== Small molecules in plasma of male wild-type mice from a growth hormone receptor knockout line (negative-mode LC-MS) ==

These samples are plasma from fasted (4 h) young adult male mice that are wild-type controls in a colony carrying a global growth hormone receptor (GHR) knockout. Mice lacking GHR have very low IGF-1, are small and live unusually long. Negative-ion reversed-phase LC-MS mostly captures fatty acids, organic acids and bile acids.

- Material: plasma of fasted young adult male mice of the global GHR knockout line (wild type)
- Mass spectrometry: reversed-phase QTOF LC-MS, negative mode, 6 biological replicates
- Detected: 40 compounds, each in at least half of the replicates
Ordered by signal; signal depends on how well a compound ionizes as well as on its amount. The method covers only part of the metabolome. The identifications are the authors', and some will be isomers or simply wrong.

- Palmitic acid
- Docosahexaenoic acid
- Linoleic acid
- Palmitoleic acid
- Uric acid
- Stearic acid
- Phenylalanine
- Succinic acid
- alpha-Linolenic acid
- Uridine
- Leucine
- Pantothenic acid
- Hyodeoxycholic acid
- 3-Hydroxy-3-methylglutaric acid
- Cholic acid	detected in 5 of 6
- Heptadecanoic acid
- Oxalic acid
- N-Acetylphenylalanine
- Ursodiol
- Thymidine	detected in 4 of 6
- 4-Pyridoxic acid
- LPE 18:0
- Glutaric acid
- Benzoic acid
- Glutathione disulfide
- Adipic acid
- Taurine
- Histidine
- Sebacic acid
- Behenic acid
- Lysine
- dUMP	detected in 5 of 6
- Glutamine	detected in 4 of 6
- Kynurenic acid
- Hexacosanoic acid
- S-Adenosylhomocysteine
- Aspartic acid	detected in 5 of 6
- Tricosanoic acid
- Deoxyuridine	detected in 4 of 6
- Xanthurenic acid	detected in 3 of 6

Palmitic, docosahexaenoic and linoleic acid dominate the signal. Palmitoleic acid, uric acid and stearic acid follow, then phenylalanine and succinic acid.